Subcellular compartment assignments of proteins in mouse RAW 264.7 macrophages [1-324 of 649]

RAW 264.7 is a mouse macrophage-like cell line. Its cells were broken open and separated by differential centrifugation into fractions, and the proteins in each fraction were identified by mass spectrometry. Each protein was then assigned to an organelle by comparing its distribution across fractions with sets of known marker proteins for each compartment.

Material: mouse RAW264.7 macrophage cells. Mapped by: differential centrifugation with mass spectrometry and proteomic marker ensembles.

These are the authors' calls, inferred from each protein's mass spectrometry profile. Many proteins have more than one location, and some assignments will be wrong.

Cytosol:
* Abr (Active breakpoint cluster region-related protein) — UniProt gives cell projection and dendritic spine
* Acly (ATP-citrate synthase)
* Acot7 (Cytosolic acyl coenzyme A thioester hydrolase)
* Actb (Actin, cytoplasmic 1)
* Actn1 (Alpha-actinin-1)
* Actn4 (Alpha-actinin-4)
* Actr1a (Alpha-centractin)
* Adss1 (Adenylosuccinate synthetase isozyme 1)
* Ahcy (Adenosylhomocysteinase)
* Ahsa1 (Activator of 90 kDa heat shock protein ATPase homolog 1)
* Aimp1 (Aminoacyl tRNA synthase complex-interacting multifunctional protein 1)
* Aimp2 (Aminoacyl tRNA synthase complex-interacting multifunctional protein 2)
* Akr1a1 (Aldo-keto reductase family 1 member A1)
* Akr1b1 (Aldo-keto reductase family 1 member B1)
* Aldh9a1 (4-trimethylaminobutyraldehyde dehydrogenase)
* Aldoa (Fructose-bisphosphate aldolase A)
* Aldoc (Fructose-bisphosphate aldolase C)
* Anp32b (Acidic leucine-rich nuclear phosphoprotein 32 family member B) — UniProt gives nucleus
* Anp32e (Acidic leucine-rich nuclear phosphoprotein 32 family member E)
* Anxa1 (Annexin A1)
* Anxa4 (Annexin A4) — UniProt gives zymogen granule membrane
* Anxa5 (Annexin A5)
* Anxa6 (Annexin A6)
* Ap3d1 (AP-3 complex subunit delta-1)
* Apobr (Apolipoprotein B receptor) — UniProt gives cell membrane
* Aprt (Adenine phosphoribosyltransferase)
* Arf1 (ADP-ribosylation factor 1) — UniProt gives Golgi and synapse
* Arhgap45 (Rho GTPase-activating protein 45)
* Arhgdia (Rho GDP-dissociation inhibitor 1)
* Arhgdib (Rho GDP-dissociation inhibitor 2)
* Arpc5 (Actin-related protein 2/3 complex subunit 5)
* Arrb2 (Beta-arrestin-2)
* Asns (Asparagine synthetase [glutamine-hydrolyzing])
* Atic (Bifunctional purine biosynthesis protein ATIC)
* Atp6v1c1 (V-type proton ATPase subunit C 1)
* Bag2 (BAG family molecular chaperone regulator 2)
* Bax (Apoptosis regulator BAX)
* Blvra (Biliverdin reductase A)
* Blvrb (Flavin reductase (NADPH))
* Cap1 (Adenylyl cyclase-associated protein 1) — UniProt gives cell membrane
* Capg (Macrophage-capping protein)
* Capn2 (Calpain-2 catalytic subunit)
* Capza2 (F-actin-capping protein subunit alpha-2)
* Capzb (F-actin-capping protein subunit beta)
* Casp1 (Caspase-1)
* Cct2 (T-complex protein 1 subunit beta)
* Cct3 (T-complex protein 1 subunit gamma)
* Cct4 (T-complex protein 1 subunit delta)
* Cct5 (T-complex protein 1 subunit epsilon)
* Cct6a (T-complex protein 1 subunit zeta)
* Cct7 (T-complex protein 1 subunit eta)
* Cct8 (T-complex protein 1 subunit theta)
* Cdc42 (Cell division control protein 42 homolog)
* Ciapin1 (Anamorsin)
* Ckb (Creatine kinase B-type)
* Clic1 (Chloride intracellular channel protein 1)
* Clic4 (Chloride intracellular channel protein 4)
* Cltc (Clathrin heavy chain 1)
* Cmpk1 (UMP-CMP kinase)
* Cmss1 (Protein CMSS1)
* Cotl1 (Coactosin-like protein)
* Csde1 (Cold shock domain-containing protein E1)
* Csk (Tyrosine-protein kinase CSK)
* Cstb (Cystatin-B)
* Ctdp1 (RNA polymerase II subunit A C-terminal domain phosphatase)
* Cyrib (CYFIP-related Rac1 interactor B) — UniProt gives membrane and mitochondrion
* Dars1 (Aspartate--tRNA ligase, cytoplasmic)
* Dbnl (Drebrin-like protein)
* Dctn2 (Dynactin subunit 2)
* Ddx19a (ATP-dependent RNA helicase DDX19A)
* Dnaja2 (DnaJ homolog subfamily A member 2) — UniProt gives membrane
* Dusp3 (Dual specificity protein phosphatase 3)
* Dut (Deoxyuridine 5'-triphosphate nucleotidohydrolase) — UniProt gives nucleus
* Dync1h1 (Cytoplasmic dynein 1 heavy chain 1)
* Ecpas (Proteasome adapter and scaffold protein ECM29)
* Eea1 (Early endosome antigen 1)
* Eef1a1 (Elongation factor 1-alpha 1)
* Eef1b (Elongation factor 1-beta)
* Eef1d (Elongation factor 1-delta) — UniProt gives nucleus
* Eef1g (Elongation factor 1-gamma)
* Eif4a1 (Eukaryotic initiation factor 4A-I)
* Eif4a2 (Eukaryotic initiation factor 4A-II)
* Eif4b (Eukaryotic translation initiation factor 4B)
* Eif4e (Eukaryotic translation initiation factor 4E)
* Eif4g1 (Eukaryotic translation initiation factor 4 gamma 1)
* Eif5 (Eukaryotic translation initiation factor 5)
* Eif5a (Eukaryotic translation initiation factor 5A-1)
* Elob (Elongin-B) — UniProt gives nucleus
* Eloc (Elongin-C) — UniProt gives nucleus
* Eno1 (Alpha-enolase)
* Eno3 (Beta-enolase)
* Esd (S-formylglutathione hydrolase)
* Fabp5 (Fatty acid-binding protein 5)
* Fasn (Fatty acid synthase)
* Fdps (Farnesyl pyrophosphate synthase)
* Fkbp4 (Peptidyl-prolyl cis-trans isomerase FKBP4)
* Flna (Filamin-A)
* Fnbp1 (Formin-binding protein 1)
* Ftl1-ps1 (Ferritin light polypeptide 1, pseudogene 1)
* Fubp1 (Far upstream element-binding protein 1) — UniProt gives nucleus
* G6pdx (Glucose-6-phosphate 1-dehydrogenase X)
* Gars1 (Glycine--tRNA ligase)
* Gdi2 (Rab GDP dissociation inhibitor beta)
* Get3 (ATPase GET3)
* Glod4 (Glyoxalase domain-containing protein 4) — UniProt gives mitochondrion
* Gmpr2 (GMP reductase 2)
* Gpd1l (Glycerol-3-phosphate dehydrogenase 1-like protein)
* Gpi (Glucose-6-phosphate isomerase)
* Grb2 (Growth factor receptor-bound protein 2)
* Gsn (Gelsolin)
* Gsr (Glutathione reductase, mitochondrial)
* Hagh (Hydroxyacylglutathione hydrolase, mitochondrial)
* Hars1 (Histidine--tRNA ligase, cytoplasmic)
* Hcls1 (Hematopoietic lineage cell-specific protein) — UniProt gives mitochondrion
* Hint1 (Adenosine 5'-monophosphoramidase HINT1)
* Hnrnpf (Heterogeneous nuclear ribonucleoprotein F) — UniProt gives nucleus and nucleoplasm
* Hprt1 (Hypoxanthine-guanine phosphoribosyltransferase)
* Hsp90aa1 (Heat shock protein HSP 90-alpha)
* Hsp90ab1 (Heat shock protein HSP 90-beta)
* Hspa4 (Heat shock 70 kDa protein 4)
* Hspa8 (Heat shock cognate 71 kDa protein)
* Hsph1 (Heat shock protein 105 kDa)
* Iars1 (Isoleucine--tRNA ligase, cytoplasmic)
* Ifi44 (Interferon-induced protein 44)
* Ifih1 (Interferon-induced helicase C domain-containing protein 1)
* Il1rn (Interleukin-1 receptor antagonist protein)
* Impdh2 (Inosine-5'-monophosphate dehydrogenase 2)
* Ipo5 (Importin-5)
* Isyna1 (Inositol-3-phosphate synthase 1)
* Kars1 (Lysine--tRNA ligase)
* Kctd12 (BTB/POZ domain-containing protein KCTD12) — UniProt gives presynaptic cell membrane and postsynaptic cell membrane
* Khsrp (Far upstream element-binding protein 2)
* Kif5b (Kinesin-1 heavy chain)
* Kpnb1 (Importin subunit beta-1)
* Lactb2 (Endoribonuclease LACTB2) — UniProt gives mitochondrion
* Lars1 (Leucine--tRNA ligase, cytoplasmic)
* Lasp1 (LIM and SH3 domain protein 1)
* Lcp1 (Plastin-2)
* Ldha (L-lactate dehydrogenase A chain)
* Lgals1 (Galectin-1)
* Lpxn (Leupaxin)
* Lsp1 (Lymphocyte-specific protein 1) — UniProt gives cell membrane
* Map2k1 (Dual specificity mitogen-activated protein kinase kinase 1)
* Mars1 (Methionine--tRNA ligase, cytoplasmic)
* Mcm5 (DNA replication licensing factor MCM5)
* Mdh1 (Malate dehydrogenase, cytoplasmic)
* Mif (Macrophage migration inhibitory factor)
* Myl6 (Myosin light polypeptide 6)
* Naca (Nascent polypeptide-associated complex subunit alpha)
* Nans (N-acetylneuraminate-9-phosphate synthase)
* Nap1l1 (Nucleosome assembly protein 1-like 1)
* Nars1 (Asparagine--tRNA ligase, cytoplasmic)
* Ncf2 (Neutrophil cytosol factor 2)
* Ncf4 (Neutrophil cytosol factor 4)
* Ndrg1 (Protein NDRG1)
* Ndrg2 (Protein NDRG2)
* Nmral1 (NmrA-like family domain-containing protein 1)
* Nsfl1c (NSFL1 cofactor p47)
* Nudc (Nuclear migration protein nudC)
* Paics (Bifunctional phosphoribosylaminoimidazole carboxylase/phosphoribosylaminoimidazole succinocarboxamide synthetase)
* Park7 (Parkinson disease protein 7 homolog)
* Pcbp1 (Poly(rC)-binding protein 1)
* Pcna (Proliferating cell nuclear antigen) — UniProt gives nucleus
* Pdap1 (28 kDa heat- and acid-stable phosphoprotein)
* Pdcd6ip (Programmed cell death 6-interacting protein)
* Pfkp (ATP-dependent 6-phosphofructokinase, platelet type)
* Pfn1 (Profilin-1)
* Pgam1 (Phosphoglycerate mutase 1)
* Pgd (6-phosphogluconate dehydrogenase, decarboxylating)
* Pgk1 (Phosphoglycerate kinase 1)
* Pgls (6-phosphogluconolactonase)
* Phgdh (D-3-phosphoglycerate dehydrogenase)
* Pkm (Pyruvate kinase PKM)
* Pla2g4a (Cytosolic phospholipase A2)
* Plek (Pleckstrin)
* Plpbp (Pyridoxal phosphate homeostasis protein)
* Pls3 (Plastin-3)
* Pnp (Purine nucleoside phosphorylase)
* Ppia (Peptidyl-prolyl cis-trans isomerase A)
* Ppid (Peptidyl-prolyl cis-trans isomerase D)
* Ppp2ca (Serine/threonine-protein phosphatase 2A catalytic subunit alpha isoform)
* Ppp2r1a (Serine/threonine-protein phosphatase 2A 65 kDa regulatory subunit A alpha isoform)
* Ppp2r2a (Serine/threonine-protein phosphatase 2A 55 kDa regulatory subunit B alpha isoform)
* Prdx1 (Peroxiredoxin-1)
* Prdx2 (Peroxiredoxin-2)
* Prkacb (cAMP-dependent protein kinase catalytic subunit beta)
* Psat1 (Phosphoserine aminotransferase)
* Psma1 (Proteasome subunit alpha type-1)
* Psma2 (Proteasome subunit alpha type-2)
* Psma3 (Proteasome subunit alpha type-3)
* Psma4 (Proteasome subunit alpha type-4)
* Psma6 (Proteasome subunit alpha type-6)
* Psma7 (Proteasome subunit alpha type-7)
* Psmb1 (Proteasome subunit beta type-1)
* Psmb2 (Proteasome subunit beta type-2)
* Psmb4 (Proteasome subunit beta type-4)
* Psmb5 (Proteasome subunit beta type-5)
* Psmb6 (Proteasome subunit beta type-6)
* Psmb8 (Proteasome subunit beta type-8)
* Psmc1 (26S proteasome regulatory subunit 4)
* Psmc2 (26S proteasome regulatory subunit 7)
* Psmc5 (26S proteasome regulatory subunit 8)
* Psmc6 (26S proteasome regulatory subunit 10B)
* Psmd1 (26S proteasome non-ATPase regulatory subunit 1)
* Psmd11 (26S proteasome non-ATPase regulatory subunit 11)
* Psmd14 (26S proteasome non-ATPase regulatory subunit 14)
* Psmd2 (26S proteasome non-ATPase regulatory subunit 2)
* Psmd3 (26S proteasome non-ATPase regulatory subunit 3)
* Psmd4 (26S proteasome non-ATPase regulatory subunit 4)
* Psmd7 (26S proteasome non-ATPase regulatory subunit 7)
* Ptges3 (Prostaglandin E synthase 3)
* Ptk2b (Protein-tyrosine kinase 2-beta)
* Ptma (Prothymosin alpha) — UniProt gives nucleus
* Ptms (Parathymosin)
* Ran (GTP-binding nuclear protein Ran)
* Rars1 (Arginine--tRNA ligase, cytoplasmic)
* Rbm8a (RNA-binding protein 8A)
* Rnh1 (Ribonuclease inhibitor)
* Rock2 (Rho-associated protein kinase 2)
* Rplp1 (Large ribosomal subunit protein P1)
* Rps27a (Ubiquitin-ribosomal protein eS31 fusion protein)
* S100a10 (Protein S100-A10)
* S100a11 (Protein S100-A11)
* S100a4 (Protein S100-A4)
* Samhd1 (Deoxynucleoside triphosphate triphosphohydrolase SAMHD1) — UniProt gives nucleus and chromosome
* Sars1 (Serine--tRNA ligase, cytoplasmic)
* Selenof (Selenoprotein F) — UniProt gives endoplasmic reticulum
* Serpinb6 (Serpin B6)
* Set (Protein SET)
* Sfn (14-3-3 protein sigma)
* Skp1 (S-phase kinase-associated protein 1)
* Snx9 (Sorting nexin-9)
* Sod1 (Superoxide dismutase [Cu-Zn])
* Sptbn1 (Spectrin beta chain, non-erythrocytic 1)
* Srm (Spermidine synthase)
* Ssb (Lupus La protein homolog) — UniProt gives nucleus
* St13 (Hsc70-interacting protein)
* Stap1 (Signal-transducing adaptor protein 1)
* Stat1 (Signal transducer and activator of transcription 1)
* Stip1 (Stress-induced-phosphoprotein 1)
* Strn3 (Striatin-3)
* Syk (Tyrosine-protein kinase SYK)
* Taldo1 (Transaldolase)
* Tars1 (Threonine--tRNA ligase 1, cytoplasmic)
* Tcea1 (Transcription elongation factor A protein 1) — UniProt gives nucleus
* Tcp1 (T-complex protein 1 subunit alpha)
* Tkt (Transketolase)
* Tnfaip2 (Tumor necrosis factor alpha-induced protein 2)
* Tollip (Toll-interacting protein)
* Tpm4 (Tropomyosin alpha-4 chain)
* Tpp2 (Tripeptidyl-peptidase 2)
* Tpt1 (Translationally-controlled tumor protein)
* Trmt112 (Multifunctional methyltransferase subunit TRM112-like protein)
* Trnt1 (CCA tRNA nucleotidyltransferase 1, mitochondrial)
* Tsr1 (Pre-rRNA-processing protein TSR1 homolog) — UniProt gives nucleus and nucleolus
* Tuba4a (Tubulin alpha-4A chain)
* Tubb4b (Tubulin beta-4B chain)
* Tubb5 (Tubulin beta-5 chain)
* Tubb6 (Tubulin beta-6 chain)
* Twf2 (Twinfilin-2)
* Txn (Thioredoxin)
* Txnl1 (Thioredoxin-like protein 1)
* Uba1 (Ubiquitin-like modifier-activating enzyme 1)
* Ube2m (NEDD8-conjugating enzyme Ubc12)
* Ube2n (Ubiquitin-conjugating enzyme E2 N)
* Ufm1 (Ubiquitin-fold modifier 1)
* Usp14 (Ubiquitin carboxyl-terminal hydrolase 14)
* Usp5 (Ubiquitin carboxyl-terminal hydrolase 5)
* Usp7 (Ubiquitin carboxyl-terminal hydrolase 7)
* Vars1 (Valine--tRNA ligase)
* Vat1 (Synaptic vesicle membrane protein VAT-1 homolog)
* Vav1 (Proto-oncogene vav)
* Vcl (Vinculin)
* Vcp (Transitional endoplasmic reticulum ATPase)
* Vim (Vimentin)
* Vwa5a (von Willebrand factor A domain-containing protein 5A)
* Wdr1 (WD repeat-containing protein 1)
* Xpnpep1 (Xaa-Pro aminopeptidase 1)
* Ykt6 (Synaptobrevin homolog YKT6)
* Ywhab (14-3-3 protein beta/alpha)
* Ywhae (14-3-3 protein epsilon)
* Ywhag (14-3-3 protein gamma)
* Ywhah (14-3-3 protein eta)
* Ywhaq (14-3-3 protein theta)
* Ywhaz (14-3-3 protein zeta/delta)

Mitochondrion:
* Acaa2 (3-ketoacyl-CoA thiolase, mitochondrial)
* Acadl (Long-chain specific acyl-CoA dehydrogenase, mitochondrial)
* Acadm (Medium-chain specific acyl-CoA dehydrogenase, mitochondrial)
* Acadsb (Short/branched chain specific acyl-CoA dehydrogenase, mitochondrial)
* Acadvl (Very long-chain specific acyl-CoA dehydrogenase, mitochondrial)
* Acat1 (Acetyl-CoA acetyltransferase, mitochondrial)
* Aco2 (Aconitate hydratase, mitochondrial)
* Acot9 (Acyl-coenzyme A thioesterase 9, mitochondrial)
* Aifm1 (Apoptosis-inducing factor 1, mitochondrial)
* Aldh18a1 (Delta-1-pyrroline-5-carboxylate synthase)
* Aldh1l2 (Mitochondrial 10-formyltetrahydrofolate dehydrogenase)
* Aldh2 (Aldehyde dehydrogenase, mitochondrial)
* Atad3a (ATPase family AAA domain-containing protein 3A)
* Atp5f1a (ATP synthase F(1) complex subunit alpha, mitochondrial)
* Atp5f1b (ATP synthase F(1) complex catalytic subunit beta, mitochondrial)
* Atp5f1c (ATP synthase F(1) complex subunit gamma, mitochondrial)
* Atp5f1d (ATP synthase F(1) complex subunit delta, mitochondrial)
* Atp5me (ATP synthase F(0) complex subunit e, mitochondrial)
* Atp5pb (ATP synthase peripheral stalk subunit b, mitochondrial)
* Atp5pd (ATP synthase peripheral stalk subunit d, mitochondrial)
* Atp5po (ATP synthase peripheral stalk subunit OSCP, mitochondrial)
* Bcl2l13 (Bcl-2-like protein 13)
* Bola1 (BolA-like protein 1)
* C1qbp (Complement component 1 Q subcomponent-binding protein, mitochondrial)
* Cd40 (Tumor necrosis factor receptor superfamily member 5) — UniProt gives cell membrane and secreted
* Clpp (ATP-dependent Clp protease proteolytic subunit, mitochondrial)
* Comtd1 (Catechol O-methyltransferase domain-containing protein 1) — UniProt gives membrane
* Cox4i1 (Cytochrome c oxidase subunit 4 isoform 1, mitochondrial)
* Cox5a (Cytochrome c oxidase subunit 5A, mitochondrial)
* Cox5b (Cytochrome c oxidase subunit 5B)
* Cpox (Oxygen-dependent coproporphyrinogen-III oxidase, mitochondrial)
* Cs (Citrate synthase, mitochondrial)
* Cyb5b (Cytochrome b5 type B)
* Cyb5r1 (NADH-cytochrome b5 reductase 1) — UniProt gives membrane
* Cycs (Cytochrome c, somatic)
* Dglucy (D-glutamate cyclase, mitochondrial)
* Dhx30 (ATP-dependent RNA helicase DHX30)
* Dlat (Dihydrolipoyllysine-residue acetyltransferase component of pyruvate dehydrogenase complex, mitochondrial)
* Dlst (Dihydrolipoyllysine-residue succinyltransferase component of 2-oxoglutarate dehydrogenase complex, mitochondrial)

The mitochondrial group includes matrix enzymes such as Acaa2, Idh3a and Shmt2, respiratory-chain subunits such as Ndufs2, and outer-membrane proteins such as Tomm22 and Cyb5b. The nuclear group is rich in splicing, nucleolar and chromatin factors. Assignments rest on co-sedimentation, so proteins that sit in more than one place, such as Mtdh, which is largely on the endoplasmic reticulum, may be placed in only one compartment.